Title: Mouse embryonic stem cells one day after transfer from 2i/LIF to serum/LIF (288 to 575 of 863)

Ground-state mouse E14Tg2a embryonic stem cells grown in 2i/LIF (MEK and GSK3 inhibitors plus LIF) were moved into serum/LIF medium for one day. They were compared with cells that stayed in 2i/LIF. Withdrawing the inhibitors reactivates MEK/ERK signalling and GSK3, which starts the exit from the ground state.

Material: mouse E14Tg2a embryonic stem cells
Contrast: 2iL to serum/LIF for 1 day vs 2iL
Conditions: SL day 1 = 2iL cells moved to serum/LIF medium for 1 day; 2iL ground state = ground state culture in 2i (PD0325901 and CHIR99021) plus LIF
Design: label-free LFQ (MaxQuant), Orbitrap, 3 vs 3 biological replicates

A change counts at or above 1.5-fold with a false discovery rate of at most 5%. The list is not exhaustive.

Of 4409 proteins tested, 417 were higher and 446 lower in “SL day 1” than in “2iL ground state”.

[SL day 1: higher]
symbol	fold change	same direction in	q
Ina	2.7×	3/3	0.0007
Hmox1	2.6×	3/3	1e-06
Pkp2	2.6×	3/3	3e-05
Map1a	2.6×	2/2	0.005
Usp1	2.6×	3/3	0.002
Pycr3	2.6×	3/3	0.0001
Trim27	2.5×	3/3	0.001
Znf532	2.5×	3/3	8e-05
Jmjd1c	2.5×	3/3	3e-05
Commd5	2.5×	3/3	0.0001
Polr2j	2.5×	3/3	0.001
Ube2s	2.5×	3/3	7e-06
Baiap2	2.5×	3/3	2e-05
Nid2	2.5×	3/3	0.0006
Myo18a	2.5×	3/3	2e-05
Ahnak	2.4×	3/3	1e-07
Niban2	2.4×	3/3	4e-06
Ada	2.4×	3/3	0.003
Septin1	2.4×	3/3	2e-05
Dppa4	2.4×	3/3	0.0001
Ppp2r5a	2.4×	3/3	0.0006
Ajuba	2.4×	3/3	0.0002
Rrn3	2.3×	3/3	0.004
Mkrn1	2.3×	3/3	0.002
Ccne1	2.3×	3/3	0.002
Sec11c	2.3×	2/2	0.001
Epcam	2.3×	3/3	9e-05
Calcoco1	2.3×	3/3	0.001
Reep6	2.3×	3/3	0.0003
Mme	2.3×	3/3	0.0001
Nefl	2.2×	3/3	0.0004
Znf326	2.2×	3/3	0.0002
Crip2	2.2×	3/3	4e-05
Lmna	2.2×	3/3	1e-06
Mcam	2.2×	3/3	1e-05
Ctbp2	2.2×	3/3	4e-06
Hjurp	2.2×	3/3	0.0004
Ecd	2.2×	3/3	0.0002
Txnip	2.2×	3/3	0.002
Actn4	2.2×	3/3	6e-07
Tipin	2.1×	3/3	0.0009
Taf4	2.1×	3/3	0.003
Syf2	2.1×	3/3	0.02
Dusp3	2.1×	3/3	0.0009
Sdf4	2.1×	3/3	0.0003
Nr0b1	2.1×	3/3	0.0004
Cald1	2.1×	3/3	1e-05
Hmmr	2.1×	3/3	1e-05
Gpd1l	2.1×	3/3	0.0004
Rnf138	2.1×	3/3	0.003
Pls1	2.1×	3/3	0.003
Zfp989	2.1×	3/3	0.001
Kdm2b	2.1×	3/3	0.0002
Inppl1	2.1×	3/3	0.003
Arl6ip5	2.1×	3/3	0.0006
Tmx1	2.1×	3/3	0.006
Dohh	2.1×	3/3	7e-05
Arpc1a	2×	3/3	0.0003
Sqstm1	2×	3/3	0.0004
Zdbf2	2×	3/3	5e-05
Zscan10	2×	3/3	4e-05
Sall4	2×	3/3	4e-06
Cdh1	2×	3/3	0.0002
Flot2	2×	3/3	0.02
Gab1	2×	3/3	0.0002
Aen	2×	3/3	0.001
Tpx2	2×	3/3	4e-06
Hexim1	2×	3/3	5e-05
Palm3	2×	3/3	6e-05
Obscn	2×	3/3	0.003
Atxn2	2×	3/3	0.0003
Cul7	2×	3/3	0.0002
E2f4	2×	3/3	0.006
Rmnd5a	2×	3/3	0.0003
Morf4l2	2×	3/3	2e-05
Akr1b1	2×	3/3	3e-07
G3bp2	2×	3/3	3e-07
Serpinb9b	2×	3/3	0.0004
Zfp57	2×	3/3	0.0002
Dusp9	1.9×	3/3	0.001
Stmn2	1.9×	3/3	0.007
Ncdn	1.9×	3/3	0.0003
Spns1	1.9×	3/3	0.005
Mthfd2	1.9×	3/3	8e-05
Pop1	1.9×	3/3	3e-05
Memo1	1.9×	3/3	0.0001
Tjp1	1.9×	3/3	4e-05
Ube2c	1.9×	3/3	5e-06
Strn3	1.9×	3/3	0.0006
Abcg2	1.9×	3/3	0.001
Nup62cl	1.9×	3/3	0.008
AU018091	1.9×	3/3	0.0001
Arhgap35	1.9×	3/3	0.002
Csrp2	1.9×	3/3	1e-05
Metap2	1.9×	3/3	2e-05
Triml2	1.9×	3/3	0.0001
Rab23	1.9×	3/3	0.0005
Nedd4l	1.9×	3/3	0.002
Slx9	1.9×	3/3	0.0005
Gapvd1	1.9×	3/3	3e-05
Jmjd6	1.9×	3/3	8e-05
Atl3	1.9×	3/3	0.0001
Rttn	1.9×	3/3	0.009
Aurkb	1.9×	3/3	5e-05
Smarcad1	1.8×	3/3	4e-06
Sh2b1	1.8×	2/2	0.02
Espl1	1.8×	3/3	0.001
Slc29a1	1.8×	3/3	0.0002
Wdr55	1.8×	3/3	0.0008
Akr1b10	1.8×	3/3	0.0006
Gtse1	1.8×	3/3	6e-06
Wipi2	1.8×	3/3	0.008
Plod2	1.8×	3/3	0.004
Glud1	1.8×	3/3	4e-06
Bub1b	1.8×	3/3	0.0003
Gsk3a	1.8×	3/3	0.003
Acad11	1.8×	3/3	0.003
Tpt1	1.8×	3/3	6e-05
Mettl13	1.8×	3/3	0.0006
Eno3	1.8×	3/3	0.02
Aamp	1.8×	3/3	0.0001
Rbm38/Rbm24	1.8×	3/3	0.0004
Hspb1	1.8×	3/3	1e-06
Itpk1	1.8×	3/3	0.0003
Cemip2	1.8×	3/3	0.01
Dstn	1.8×	3/3	3e-06
Pdk1	1.8×	3/3	0.0003
Mprip	1.8×	3/3	0.0002
Use1	1.8×	3/3	0.002
Usp15	1.7×	3/3	4e-05
Iqgap3	1.7×	3/3	0.005
Tle4/Tle1	1.7×	3/3	8e-05
Camsap1	1.7×	3/3	0.01

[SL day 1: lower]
gene	fold change	same direction in	q
Ube2g1	2.4×	2/2	0.001
Mtarc2	2.4×	3/3	1e-05
Tamm41	2.4×	3/3	4e-05
Npc2	2.3×	3/3	0.0006
Tm9sf1	2.3×	3/3	0.04
Pdpk1	2.3×	3/3	0.0001
Mtm1	2.3×	3/3	0.0001
Ralb	2.3×	3/3	2e-05
Vwa5a	2.3×	3/3	0.0002
Ctsa	2.3×	3/3	1e-05
Kras	2.3×	3/3	0.0003
Macroh2a1	2.2×	3/3	2e-06
Ostf1	2.2×	3/3	3e-05
Alpl	2.2×	3/3	5e-07
Slc12a7	2.2×	3/3	2e-05
H2afy2	2.2×	3/3	2e-05
Galnt1	2.2×	2/2	0.001
Fads2	2.2×	3/3	0.0002
Nudt19	2.2×	2/2	0.02
Srpk2	2.2×	3/3	0.0001
Psme1	2.1×	3/3	4e-06
Kat6b	2.1×	3/3	0.003
Ckb	2.1×	3/3	1e-06
Ldhb	2.1×	3/3	2e-07
Anxa4	2.1×	3/3	4e-06
Fkbp15	2.1×	3/3	0.005
Acyp1	2.1×	3/3	0.005
Nsdhl	2.1×	3/3	9e-05
Sh3gl2	2.1×	3/3	0.0002
Bpnt1	2.1×	3/3	4e-05
Phf11	2.1×	3/3	1e-05
Hs1bp3	2.1×	3/3	0.0002
Spats2	2.1×	3/3	0.0008
Ly75	2.1×	3/3	0.0005
Blvrb	2.1×	3/3	0.0001
Tk1	2.1×	3/3	0.0001
Gstp2	2.1×	3/3	4e-05
Paxip1	2.1×	3/3	0.0006
Dmgdh	2.1×	3/3	3e-05
Spice1	2.1×	3/3	0.0003
Map1b	2.1×	3/3	8e-05
Dhrs4	2.1×	3/3	0.0003
Gsr	2.1×	3/3	2e-05
Acss2	2.1×	3/3	0.001
Gss	2×	3/3	1e-05
Ugdh	2×	3/3	3e-05
Aldoc	2×	3/3	0.002
Kdm3b	2×	3/3	3e-05
Zfp292	2×	3/3	0.0006
Esco2	2×	3/3	0.004
Fdft1	2×	3/3	0.0001
Maged1	2×	3/3	0.0001
Cstb	2×	3/3	0.0002
Ctsb	2×	3/3	3e-05
Nt5c3a	2×	3/3	0.0009
Agk	2×	3/3	3e-06
Tpi1	2×	3/3	4e-06
1700013H16Rik	2×	3/3	0.02
Bag3	2×	3/3	2e-05
Rbbp9	2×	3/3	0.0005
Man2a1	2×	3/3	0.002
Ckmt1	2×	3/3	5e-05
Maip1	2×	2/2	0.02
Ddah2	2×	3/3	6e-05
Lyplal1	2×	3/3	0.008
Iqcb1	2×	3/3	0.0009
Acsl3	2×	3/3	1e-05
Nid1	2×	3/3	0.01
Usp37	1.9×	2/2	0.004
Wwp2	1.9×	3/3	0.0004
Add3	1.9×	3/3	0.007
Diaph3	1.9×	3/3	0.001
Hexa	1.9×	3/3	0.001
Bphl	1.9×	2/2	0.05
Dmtn	1.9×	3/3	0.005
Gpn3	1.9×	3/3	0.002
Ccdc43	1.9×	3/3	0.0001
Uqcrh	1.9×	3/3	0.003
Map1lc3b	1.9×	3/3	0.0007
Zfx	1.9×	3/3	0.01
Mavs	1.9×	3/3	8e-05
Sec11a	1.9×	3/3	0.0006
Coq6	1.9×	3/3	0.002
Wdr37	1.9×	3/3	0.02
Fdps	1.9×	3/3	1e-06
Tbl1xr1	1.9×	3/3	0.003
Ublcp1	1.9×	3/3	0.001
Flcn	1.9×	3/3	0.003
Gna13	1.9×	3/3	2e-05
Dhodh	1.9×	3/3	0.0003
Znf280c	1.9×	3/3	0.001
Uqcrb	1.9×	3/3	0.0003
Elp4	1.9×	3/3	0.003
Prrc1	1.9×	3/3	0.001
Abcd3	1.9×	3/3	0.0006
Ndufs6	1.8×	3/3	0.01
Ptms	1.8×	3/3	6e-05
H2az1/H2az2	1.8×	3/3	0.001
Esrrb	1.8×	3/3	1e-05
Cars2	1.8×	3/3	0.002
Renbp	1.8×	3/3	1e-05
Crot	1.8×	3/3	0.002
Sdhb	1.8×	3/3	2e-05
Qdpr	1.8×	3/3	2e-06
Gcat	1.8×	3/3	5e-05
Mrpl40	1.8×	3/3	0.002
Tor1aip2	1.8×	3/3	0.003
Zfand1	1.8×	3/3	0.003
Fhl3	1.8×	3/3	0.0005
Asl	1.8×	3/3	0.0008
Cyc1	1.8×	3/3	6e-06
Sdhc	1.8×	3/3	9e-05
Gls	1.8×	3/3	6e-05
Alkbh5	1.8×	3/3	0.005
Gltp	1.8×	3/3	0.0002
Ist1	1.8×	3/3	0.0004
Plcb3	1.8×	3/3	3e-05
Oga	1.8×	3/3	6e-05
Mapre2	1.8×	3/3	0.005
Pold1	1.8×	3/3	4e-06
Dbi	1.8×	3/3	0.0006
Bcl10	1.8×	2/2	0.02
Nipsnap2	1.8×	3/3	0.01
Tada3	1.8×	2/2	0.009
Hmgn5	1.8×	3/3	0.005
Rnaseh2b	1.8×	3/3	0.0007
Arfgap3	1.8×	3/3	0.003
Rnaseh2a	1.8×	3/3	0.0003
Echs1	1.8×	3/3	3e-06
Pgd	1.8×	3/3	5e-06
Fmc1	1.8×	3/3	0.02
Grtp1	1.8×	3/3	0.003
Brd4	1.8×	3/3	0.0001
Mdc1	1.8×	3/3	6e-05

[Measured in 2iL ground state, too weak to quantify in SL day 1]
symbol	replicates detected
Herc2	3/3
Cln5	3/3
Synrg	3/3
Arpin	3/3
Ncam1	3/3
Nlrp4f	3/3
Elf3	3/3
Q5XFZ0	3/3
Kyat1	3/3
Tmx4	3/3
Hykk	3/3
Ocrl	3/3
Dpy19l1	3/3
Homer3	3/3
Rftn1	3/3
Gtpbp10	3/3
Pten	3/3
Cxxc5	3/3
Vwa8	3/3
Tnrc6a	3/3
C2cd5	3/3